## RHTO_02613 – Amidase in Rhodotorula toruloides

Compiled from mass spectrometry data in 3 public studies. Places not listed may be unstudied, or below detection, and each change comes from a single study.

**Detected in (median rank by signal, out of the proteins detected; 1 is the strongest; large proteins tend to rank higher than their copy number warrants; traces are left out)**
- cultured cells [rank 1500 of 2400 (2 studies, 1400 to 1700)]

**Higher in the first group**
- Rhodotorula toruloides cells grown on xylose in batch bioreactors | 120 h stationary phase vs 48 h exponential phase | 2× (n=3)
- Rhodotorula toruloides cells grown on xylose in batch bioreactors | 168 h late stationary phase vs 48 h exponential phase | 1.6× (n=3)

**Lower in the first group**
- Rhodotorula toruloides CBS 14 cells grown in batch bioreactor cultures under nitrogen limitation | xylose vs glucose as sole carbon source | 1.8× (n=3)